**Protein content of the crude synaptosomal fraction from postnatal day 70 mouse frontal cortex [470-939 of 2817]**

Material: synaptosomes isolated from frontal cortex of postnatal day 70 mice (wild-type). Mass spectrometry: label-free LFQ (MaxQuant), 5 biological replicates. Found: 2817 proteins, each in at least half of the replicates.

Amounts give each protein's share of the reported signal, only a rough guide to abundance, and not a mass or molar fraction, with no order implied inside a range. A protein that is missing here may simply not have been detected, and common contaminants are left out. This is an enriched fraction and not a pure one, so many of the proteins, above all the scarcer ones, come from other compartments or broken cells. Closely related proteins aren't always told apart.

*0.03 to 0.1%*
Aak1, AP2-associated protein kinase 1
Actr1a, Alpha-centractin
Adam22, Disintegrin and metalloproteinase domain-containing protein 22
Alcam, CD166 antigen
Aldh2, Aldehyde dehydrogenase, mitochondrial
Apoe, Apolipoprotein E
Arpc5l, Actin-related protein 2/3 complex subunit 5-like protein
Cadps, Calcium-dependent secretion activator 1
Cbr1, Carbonyl reductase [NADPH] 1
Cct4, T-complex protein 1 subunit delta
Cct6a, T-complex protein 1 subunit zeta
Chchd3, MICOS complex subunit Mic19
Chchd6, MICOS complex subunit Mic25
Cox6a1, Cytochrome c oxidase subunit 6A1, mitochondrial
Fasn, Fatty acid synthase
Fkbp8, Peptidyl-prolyl cis-trans isomerase FKBP8
Fus, RNA-binding protein FUS
Gja1, Gap junction alpha-1 protein
Gnaz, Guanine nucleotide-binding protein G(z) subunit alpha
Gsk3b, Glycogen synthase kinase-3 beta
Gstm5, Glutathione S-transferase Mu 5
Hacd3, Very-long-chain (3R)-3-hydroxyacyl-CoA dehydratase 3
Hapln1, Hyaluronan and proteoglycan link protein 1
Hnrnpu, Heterogeneous nuclear ribonucleoprotein U
Hsd17b10, 3-hydroxyacyl-CoA dehydrogenase type-2
Hsph1, Heat shock protein 105 kDa
Icam5, Intercellular adhesion molecule 5
Igsf8, Immunoglobulin superfamily member 8
L1cam, Neural cell adhesion molecule L1
Lancl2, LanC-like protein 2
Map2k4, Dual specificity mitogen-activated protein kinase kinase 4
Mtnd5, NADH-ubiquinone oxidoreductase chain 5
Ncam1, Neural cell adhesion molecule 1
Ncam2, Neural cell adhesion molecule 2
Ndufb5, NADH dehydrogenase [ubiquinone] 1 beta subcomplex subunit 5, mitochondrial
Nfasc, Neurofascin
Pabpc1, Polyadenylate-binding protein 1
Park7, Parkinson disease protein 7 homolog
Pc, Pyruvate carboxylase, mitochondrial
Pcbp1, Poly(rC)-binding protein 1
Pfkl, ATP-dependent 6-phosphofructokinase, liver type
Pfn1, Profilin-1
Pitpna, Phosphatidylinositol transfer protein alpha isoform
Pld3, 5'-3' exonuclease PLD3
Plppr4, Phospholipid phosphatase-related protein type 4
Ppp1cb, Serine/threonine-protein phosphatase PP1-beta catalytic subunit
Ppp3cb, Serine/threonine-protein phosphatase 2B catalytic subunit beta isoform
Prnp, Major prion protein
Qdpr, Dihydropteridine reductase
Rab35, Ras-related protein Rab-35
Rack1, Small ribosomal subunit protein RACK1
Rap1b, Ras-related protein Rap-1b
Rock2, Rho-associated protein kinase 2
Rpl13, Large ribosomal subunit protein eL13
Rpl18, Large ribosomal subunit protein eL18
Rpl18a, Large ribosomal subunit protein eL20
Rpl21, Large ribosomal subunit protein eL21
Rpl23, Large ribosomal subunit protein uL14
Rpl3, Large ribosomal subunit protein uL3
Rpl36, Large ribosomal subunit protein eL36
Rpl6, Large ribosomal subunit protein eL6
Rpn1, Dolichyl-diphosphooligosaccharide--protein glycosyltransferase subunit 1
Rps12, Small ribosomal subunit protein eS12
Rps15a, Small ribosomal subunit protein uS8
Rps2, Small ribosomal subunit protein uS5
Scn2b, Sodium channel regulatory subunit beta-2
Sgip1, SH3-containing GRB2-like protein 3-interacting protein 1
Shank1, SH3 and multiple ankyrin repeat domains protein 1
Slc25a13, Electrogenic aspartate/glutamate antiporter SLC25A13, mitochondrial
Slc4a1, Band 3 anion transport protein
Stum, Protein stum homolog
Synpr, Synaptoporin
Tcp1, T-complex protein 1 subunit alpha
Tkt, Transketolase
Ttyh1, Protein tweety homolog 1
Vps26b, Vacuolar protein sorting-associated protein 26B

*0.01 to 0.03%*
Abhd12, Lysophosphatidylserine lipase ABHD12
Abi2, Abl interactor 2
Acaa2, 3-ketoacyl-CoA thiolase, mitochondrial
Acad9, Complex I assembly factor ACAD9, mitochondrial
Acadl, Long-chain specific acyl-CoA dehydrogenase, mitochondrial
Acat2, Acetyl-CoA acetyltransferase, cytosolic
Acot13, Acyl-coenzyme A thioesterase 13
Acsbg1, Long-chain-fatty-acid--CoA ligase ACSBG1
Acsl6, Long-chain-fatty-acid--CoA ligase 6
Actn1, F-actin cross-linking protein
Actn2, Alpha-actinin-2
Actn4, Alpha-actinin-4
Actr3b, Actin-related protein 3B
Adcy5, Adenylate cyclase type 5
Add3, Gamma-adducin
Adh5, Alcohol dehydrogenase class-3
Agap2, Arf-GAP with GTPase, ANK repeat and PH domain-containing protein 2
Agfg1, Arf-GAP domain and FG repeat-containing protein 1
Ahcy, Adenosylhomocysteinase
Ahsa1, Activator of 90 kDa heat shock protein ATPase homolog 1
Aifm1, Apoptosis-inducing factor 1, mitochondrial
Ak3, GTP:AMP phosphotransferase AK3, mitochondrial
Ak4, Adenylate kinase 4, mitochondrial
Akr1a1, Aldo-keto reductase family 1 member A1
Akr1b1, Aldo-keto reductase family 1 member B1
Aldh1l1, Cytosolic 10-formyltetrahydrofolate dehydrogenase
Aldh6a1, Methylmalonate-semialdehyde/malonate-semialdehyde dehydrogenase [acylating], mitochondrial
Aldh7a1, Alpha-aminoadipic semialdehyde dehydrogenase
Alg2, Alpha-1,3/1,6-mannosyltransferase ALG2
Ank1, Ankyrin-1
Anp32a, Acidic leucine-rich nuclear phosphoprotein 32 family member A
Anxa5, Annexin A5
Ap3b2, AP-3 complex subunit beta-2
Ap3d1, AP-3 complex subunit delta-1
App, Amyloid-beta precursor protein
Arf3/Arf1, ADP-ribosylation factor 3
Arf6, ADP-ribosylation factor 6
Arhgap1, Rho GTPase-activating protein 1
Arhgap32, Rho GTPase-activating protein 32
Arl6ip5, PRA1 family protein 3
Arpc5, Actin-related protein 2/3 complex subunit 5
Arpp19, cAMP-regulated phosphoprotein 19
Asrgl1, Isoaspartyl peptidase/L-asparaginase
Atcay, Caytaxin
Atl1, Atlastin-1
Atp1b3, Sodium/potassium-transporting ATPase subunit beta-3
Atp6ap1, V-type proton ATPase subunit S1
Atp6v1g1, V-type proton ATPase subunit G 1
Atp8a1, Phospholipid-transporting ATPase IA
Bckdha, 2-oxoisovalerate dehydrogenase subunit alpha, mitochondrial
Blmh, Bleomycin hydrolase
Bpnt1, 3'(2'),5'-bisphosphate nucleotidase 1
Btbd17, BTB/POZ domain-containing protein 17
C2cd2l, Phospholipid transfer protein C2CD2L
Cacna2d1, Voltage-dependent calcium channel subunit alpha-2/delta-1
Cacng8, Voltage-dependent calcium channel gamma-8 subunit
Cadm1, Cell adhesion molecule 1
Cadm4, Cell adhesion molecule 4
Caprin1, Caprin-1
Caskin1, Caskin-1
Cd200, OX-2 membrane glycoprotein
Cdh13, Cadherin-13
Cdh2, Cadherin-2
Cdk5, Cyclin-dependent kinase 5
Cep170b, Centrosomal protein of 170 kDa protein B
Cfl2, Cofilin-2
Chmp4b, Charged multivesicular body protein 4b
Cmpk1, UMP-CMP kinase
Cntnap1, Contactin-associated protein 1
Coro1c, Coronin-1C
Cotl1, Coactosin-like protein
Cox5b, Cytochrome c oxidase subunit 5B, mitochondrial
Cpne6, Copine-6
Csnk2a1, Casein kinase II subunit alpha
Csnk2b, Casein kinase II subunit beta
Cspg5, Chondroitin sulfate proteoglycan 5
Cst3, Cystatin-C
Cstb, Cystatin-B
Cttn, Src substrate cortactin
Cyb5a, Cytochrome b5
Cyb5r1, NADH-cytochrome b5 reductase 1
Cyb5r3, NADH-cytochrome b5 reductase 3
Cyfip2, Cytoplasmic FMR1-interacting protein 2
Cyrib, CYFIP-related Rac1 interactor B
Dars1, Aspartate--tRNA ligase, cytoplasmic
Dbi, Acyl-CoA-binding protein
Dbnl, Drebrin-like protein
Dctn2, Dynactin subunit 2
Ddost, Dolichyl-diphosphooligosaccharide--protein glycosyltransferase 48 kDa subunit
Ddt, D-dopachrome decarboxylase
Decr1, 2,4-dienoyl-CoA reductase [(3E)-enoyl-CoA-producing], mitochondrial
Diras2, GTP-binding protein Di-Ras2
Dlg3, Disks large homolog 3
Dlgap3, Disks large-associated protein 3
Dlgap4, Disks large-associated protein 4
Dmtn, Dematin
Dmxl2, DmX-like protein 2
Dnaja1, DnaJ homolog subfamily A member 1
Dnaja2, DnaJ homolog subfamily A member 2
Dnm1l, Dynamin-1-like protein
Dnm3, Dynamin-3
Dusp3, Dual specificity protein phosphatase 3
Dync1li1, Cytoplasmic dynein 1 light intermediate chain 1
Dynlt3, Dynein light chain Tctex-type 3
Ehd3, EH domain-containing protein 3
Eif4a1, Eukaryotic initiation factor 4A-I
Eif4b, Eukaryotic translation initiation factor 4B
Epdr1, Mammalian ependymin-related protein 1
Erp29, Endoplasmic reticulum resident protein 29
Esd, S-formylglutathione hydrolase
Etfa, Electron transfer flavoprotein subunit alpha, mitochondrial
Etfb, Electron transfer flavoprotein subunit beta
Exog, Nuclease EXOG, mitochondrial
Ezr, Ezrin
Fabp5, Fatty acid-binding protein 5
Fahd2a, Oxaloacetate tautomerase Fahd2a, mitochondrial
Fam162a, Protein FAM162A
Fbxo2, F-box only protein 2
Fkbp2, Peptidyl-prolyl cis-trans isomerase FKBP2
Flot1, Flotillin-1
Flot2, Flotillin-2
Fxyd6, FXYD domain-containing ion transport regulator 6
G3bp2, Ras GTPase-activating protein-binding protein 2
Gabarapl2, Gamma-aminobutyric acid receptor-associated protein-like 2
Gabra1, Gamma-aminobutyric acid receptor subunit alpha-1
Gad2, Glutamate decarboxylase 2
Ganab, Neutral alpha-glucosidase AB
Gdap1, Ganglioside-induced differentiation-associated protein 1
Gdap1l1, Ganglioside-induced differentiation-associated protein 1-like 1
Git1, ARF GTPase-activating protein GIT1
Gk, Glycerol kinase
Glo1, Lactoylglutathione lyase
Glod4, Glyoxalase domain-containing protein 4
Gmfb, Glia maturation factor beta
Gna11, Guanine nucleotide-binding protein subunit alpha-11
Gna13, Guanine nucleotide-binding protein subunit alpha-13
Gnal, Guanine nucleotide-binding protein G(olf) subunit alpha
Gnas, Guanine nucleotide-binding protein G(s) subunit alpha isoforms short
Gng12, Guanine nucleotide-binding protein G(I)/G(S)/G(O) subunit gamma-12
Gng3, Guanine nucleotide-binding protein G(I)/G(S)/G(O) subunit gamma-3
Gpd1, Glycerol-3-phosphate dehydrogenase [NAD(+)], cytoplasmic
Gphn, Gephyrin
Gpr158, Metabotropic glycine receptor
Gpx4, Phospholipid hydroperoxide glutathione peroxidase GPX4
Grin1, Glutamate receptor ionotropic, NMDA 1
Grin2b, Glutamate receptor ionotropic, NMDA 2B
Grm3, Metabotropic glutamate receptor 3
Gsk3a, Glycogen synthase kinase-3 alpha
H4c1, Histone H4
Hadhb, Trifunctional enzyme subunit beta, mitochondrial
Hagh, Hydroxyacylglutathione hydrolase, mitochondrial
Hdhd2, Haloacid dehalogenase-like hydrolase domain-containing protein 2
Hepacam, Hepatic and glial cell adhesion molecule
Hibadh, 3-hydroxyisobutyrate dehydrogenase, mitochondrial
Hnrnpd, Heterogeneous nuclear ribonucleoprotein D0
Hprt1, Hypoxanthine-guanine phosphoribosyltransferase
Hsd17b12, Very-long-chain 3-oxoacyl-CoA reductase
Hsd17b4, Peroxisomal multifunctional enzyme type 2
Hspa4l, Heat shock 70 kDa protein 4L
Hyou1, Hypoxia up-regulated protein 1
Iars2, Isoleucine--tRNA ligase, mitochondrial
Idh2, Isocitrate dehydrogenase [NADP], mitochondrial
Impa1, Inositol monophosphatase 1
Ipo5, Importin-5
Iqsec1, IQ motif and SEC7 domain-containing protein 1
Itgb6, Integrin beta-6
Itpka, Inositol-trisphosphate 3-kinase A
Itpr1, Inositol 1,4,5-trisphosphate-gated calcium channel ITPR1
Kcnab2, Voltage-gated potassium channel subunit beta-2
Kctd12, BTB/POZ domain-containing protein KCTD12
Kctd16, BTB/POZ domain-containing protein KCTD16
Kiaa0513, Uncharacterized protein KIAA0513
Kif21a, Kinesin-like protein KIF21A
Kpnb1, Importin subunit beta-1
Lancl1, Glutathione S-transferase LANCL1
Lap3, Cytosol aminopeptidase
Letm1, Mitochondrial proton/calcium exchanger protein
Lin7a, Protein lin-7 homolog A
Lingo1, Leucine-rich repeat and immunoglobulin-like domain-containing nogo receptor-interacting protein 1
Lonp1, Lon protease homolog, mitochondrial
Lrrc57, Leucine-rich repeat-containing protein 57
Lrrc59, Leucine-rich repeat-containing protein 59
Lrrfip1, Leucine rich repeat (in FLII) interacting protein 1
Mag, Myelin-associated glycoprotein
Maoa, Amine oxidase [flavin-containing] A
Maob, Amine oxidase [flavin-containing] B
Mapre1, Microtubule-associated protein RP/EB family member 1
Mapre2, Microtubule-associated protein RP/EB family member 2
Mark2, Serine/threonine-protein kinase MARK2
Mcu, Calcium uniporter protein, mitochondrial
Me1, NADP-dependent malic enzyme
Me3, NADP-dependent malic enzyme, mitochondrial
Mff, Mitochondrial fission factor
Mgll, Monoglyceride lipase
Mpc2, Mitochondrial pyruvate carrier 2
Mras, Ras-related protein M-Ras
Mtch1, Mitochondrial carrier homolog 1
Myh10, Myosin-10
Myh14, Myosin-14
Naca, Nascent polypeptide-associated complex subunit alpha, muscle-specific form
Nap1l1, Nucleosome assembly protein 1-like 1
Naxe, NAD(P)H-hydrate epimerase
Ncald, Neurocalcin-delta
Ncan, Neurocan core protein
Nckap1, Nck-associated protein 1
Ndrg2, Protein NDRG2
Ndrg3, Protein NDRG3
Ndufa5, NADH dehydrogenase [ubiquinone] 1 alpha subcomplex subunit 5
Ndufb11, NADH dehydrogenase [ubiquinone] 1 beta subcomplex subunit 11, mitochondrial
Ndufb6, NADH dehydrogenase [ubiquinone] 1 beta subcomplex subunit 6
Ndufb8, NADH dehydrogenase [ubiquinone] 1 beta subcomplex subunit 8, mitochondrial
Ndufc2, NADH dehydrogenase [ubiquinone] 1 subunit C2
Nebl, LIM zinc-binding domain-containing Nebulette
Nefh, Neurofilament heavy polypeptide
Nlgn3, Neuroligin-3
Nme2, Nucleoside diphosphate kinase B
Npepps, Puromycin-sensitive aminopeptidase
Npm1, Nucleophosmin
Nrcam, Neuronal cell adhesion molecule
Nrn1, Neuritin
Nrxn1, Neurexin-1
Nrxn3, Neurexin-3
Nsfl1c, NSFL1 cofactor p47
Nt5c, 5'(3')-deoxyribonucleotidase, cytosolic type
Ntrk2, BDNF/NT-3 growth factors receptor
Oat, Ornithine aminotransferase, mitochondrial
Ociad2, OCIA domain-containing protein 2
Ola1, Obg-like ATPase 1
Olfm1, Noelin
Osbpl1a, Oxysterol-binding protein-related protein 1
P4hb, Protein disulfide-isomerase
Pa2g4, Proliferation-associated protein 2G4
Pacs1, Phosphofurin acidic cluster sorting protein 1
Pafah1b2, Platelet-activating factor acetylhydrolase IB subunit alpha2
Pak1, Serine/threonine-protein kinase PAK 1
Pccb, Propionyl-CoA carboxylase beta chain, mitochondrial
Pcyox1, Prenylcysteine oxidase 1
Pde1b, Dual specificity calcium/calmodulin-dependent 3',5'-cyclic nucleotide phosphodiesterase 1B
Pdhx, Pyruvate dehydrogenase protein X component, mitochondrial
Pdia6, Protein disulfide-isomerase A6
Pdxp, Chronophin
Pgm1, Phosphoglucomutase-1
Pgm2l1, Glucose 1,6-bisphosphate synthase
Pgrmc1, Membrane-associated progesterone receptor component 1
Phgdh, D-3-phosphoglycerate dehydrogenase
Phyhip, Phytanoyl-CoA hydroxylase-interacting protein
Phyhipl, Phytanoyl-CoA hydroxylase-interacting protein-like
Pi4ka, Phosphatidylinositol 4-kinase alpha
Pin1, Peptidyl-prolyl cis-trans isomerase NIMA-interacting 1
Pip4k2b, Phosphatidylinositol 5-phosphate 4-kinase type-2 beta
Pip4k2c, Phosphatidylinositol 5-phosphate 4-kinase type-2 gamma
Pip5k1c, Phosphatidylinositol 4-phosphate 5-kinase type-1 gamma
Plpp3, Phospholipid phosphatase 3
Pmm1, Phosphomannomutase 1
Ppa1, Inorganic pyrophosphatase
Ppib, Peptidyl-prolyl cis-trans isomerase B
Ppid, Peptidyl-prolyl cis-trans isomerase D
Ppm1e, Protein phosphatase 1E
Ppme1, Protein phosphatase methylesterase 1
Ppp1ca, Serine/threonine-protein phosphatase PP1-alpha catalytic subunit
Ppp1cc, Serine/threonine-protein phosphatase PP1-gamma catalytic subunit
Ppp1r7, Protein phosphatase 1 regulatory subunit 7
Ppp1r9b, Neurabin-2
Ppp2ca, Serine/threonine-protein phosphatase 2A catalytic subunit alpha isoform
Ppp2r2a, Serine/threonine-protein phosphatase 2A 55 kDa regulatory subunit B alpha isoform
Ppp2r5e, Serine/threonine-protein phosphatase 2A 56 kDa regulatory subunit epsilon isoform
Ppt1, Palmitoyl-protein thioesterase 1
Prkaca, cAMP-dependent protein kinase catalytic subunit alpha
Prkacb, cAMP-dependent protein kinase catalytic subunit beta
Prkar1a, cAMP-dependent protein kinase type I-alpha regulatory subunit
Prkar2a, cAMP-dependent protein kinase type II-alpha regulatory subunit
Prkca, Protein kinase C alpha type
Prkce, Protein kinase C epsilon type
Prxl2a, Peroxiredoxin-like 2A
Psat1, Phosphoserine aminotransferase
Psma1, Proteasome subunit alpha type-1
Psma3, Proteasome subunit alpha type-3
Psma4, Proteasome subunit alpha type-4
Psma6, Proteasome subunit alpha type-6
Psma7, Proteasome subunit alpha type-7
Psmb1, Proteasome subunit beta type-1
Psmb2, Proteasome subunit beta type-2
Psmb3, Proteasome subunit beta type-3
Psmb5, Proteasome subunit beta type-5
Psmb6, Proteasome subunit beta type-6
Psmd2, 26S proteasome non-ATPase regulatory subunit 2
Ptpn23, Tyrosine-protein phosphatase non-receptor type 23
Purb, Transcriptional regulator protein Pur-beta
Purg, Purine-rich element-binding protein gamma
Rab18, Ras-related protein Rab-18
Rab3b, Ras-related protein Rab-3B
Rab5a, Ras-related protein Rab-5A
Rab5b, Ras-related protein Rab-5B
Rab6a, Ras-related protein Rab-6A
Rab6b, Ras-related protein Rab-6B
Ranbp1, Ran-specific GTPase-activating protein
Rap2a, Ras-related protein Rap-2a
Rap2b, Ras-related protein Rap-2b
Rgs7, Regulator of G-protein signaling 7
Rgs7bp, Regulator of G-protein signaling 7-binding protein
Rhoa, Transforming protein RhoA
Rpl10/Rpl10l, Large ribosomal subunit protein uL16
Rpl10a, Ribosomal protein
Rpl13a, Large ribosomal subunit protein uL13
Rpl15, Large ribosomal subunit protein eL15
Rpl17, Large ribosomal subunit protein uL22
Rpl24, Large ribosomal subunit protein eL24
Rpl26, Large ribosomal subunit protein uL24
Rpl27a, Large ribosomal subunit protein uL15
Rpl31, Large ribosomal subunit protein eL31
Rpl32, Large ribosomal subunit protein eL32
Rpl4, Large ribosomal subunit protein uL4
Rpl9, Large ribosomal subunit protein uL6
Rplp2, Large ribosomal subunit protein P2
Rpn2, Dolichyl-diphosphooligosaccharide--protein glycosyltransferase subunit 2
Rps11, Small ribosomal subunit protein uS17
Rps13, Small ribosomal subunit protein uS15
Rps15, Small ribosomal subunit protein uS19
Rps17, Small ribosomal subunit protein eS17
Rps19, Small ribosomal subunit protein eS19
Rps20, Small ribosomal subunit protein uS10
Rps21, Small ribosomal subunit protein eS21
Rps23, Small ribosomal subunit protein uS12
Rps24, Small ribosomal subunit protein eS24
Rps26, Small ribosomal subunit protein eS26
Rps5, Small ribosomal subunit protein uS7
Rps6, Small ribosomal subunit protein eS6
Rps7, Small ribosomal subunit protein eS7
Rps9, Small ribosomal subunit protein uS4
Samm50, Sorting and assembly machinery component 50 homolog
Sccpdh, Saccharopine dehydrogenase-like oxidoreductase
Scn1a, Sodium channel protein type 1 subunit alpha
Scp2, Sterol carrier protein 2
Scrn1, Secernin-1
Sdhc, Succinate dehydrogenase cytochrome b560 subunit, mitochondrial
Sec22b, Vesicle-trafficking protein SEC22b
Septin2, Septin-2
Septin9, Septin-9
Serbp1, SERPINE1 mRNA-binding protein 1
Sh3bgrl2, SH3 domain-binding glutamic acid-rich-like protein 2
Shank3, SH3 and multiple ankyrin repeat domains protein 3
Skp1, S-phase kinase-associated protein 1
Slc17a6, Vesicular glutamate transporter 2
Slc1a4, Neutral amino acid transporter A
Slc25a1, Tricarboxylate transport protein, mitochondrial
Slc25a23, Mitochondrial adenyl nucleotide antiporter SLC25A23
Slc30a3, Probable proton-coupled zinc antiporter SLC30A3
Slc4a10, Sodium-driven chloride bicarbonate exchanger
Slc6a17, Sodium-dependent neutral amino acid transporter SLC6A17
Slc8a1, Sodium/calcium exchanger 1
Smap1, Stromal membrane-associated protein 1
Smpd3, Sphingomyelin phosphodiesterase 3
Snap47, Synaptosomal-associated protein 47
Snd1, Staphylococcal nuclease domain-containing protein 1
Snph, Syntaphilin
Sptb, Spectrin beta chain, erythrocytic
Src, Proto-oncogene tyrosine-protein kinase Src
Srr, Serine racemase
Sub1, Activated RNA polymerase II transcriptional coactivator p15
Syncrip, Heterogeneous nuclear ribonucleoprotein Q
Tf, Serotransferrin
Tfg, TFG protein
Them4, Acyl-coenzyme A thioesterase THEM4
Timm50, Mitochondrial import inner membrane translocase subunit TIM50
Tmed10, Transmembrane emp24 domain-containing protein 10
Tmed9, Transmembrane emp24 domain-containing protein 9
Tmem11, Transmembrane protein 11, mitochondrial
Tmem132b, Transmembrane protein 132B
Tmem256, Transmembrane protein 256
Tmem65, Transmembrane protein 65
Tmx2, Thioredoxin-related transmembrane protein 2
Tnik, Traf2 and NCK-interacting protein kinase
Tollip, Toll-interacting protein
Tom1l2, TOM1-like protein 2
Tomm40, Mitochondrial import receptor subunit TOM40 homolog
Tpm3, Tropomyosin 3, gamma
Tpp1, Tripeptidyl-peptidase 1
Tpp2, Tripeptidyl-peptidase 2
Tst, Thiosulfate sulfurtransferase
Twf2, Twinfilin-2
Txnl1, Thioredoxin-like protein 1
Ube2l3, Ubiquitin-conjugating enzyme E2 L3
Ube2n, Ubiquitin-conjugating enzyme E2 N
Ube2v1, Ubiquitin-conjugating enzyme E2 variant 1
Ubqln2, Ubiquilin-2
Uqcrq, Cytochrome b-c1 complex subunit 8
Vamp1, Vesicle-associated membrane protein 1
Vapa, Vesicle-associated membrane protein-associated protein A
Vcan, Versican core protein
Vps29, Vacuolar protein sorting-associated protein 29
Wbp2, WW domain-binding protein 2
Wdr37, WD repeat-containing protein 37
Wdr7, WD repeat-containing protein 7
Ykt6, Synaptobrevin homolog YKT6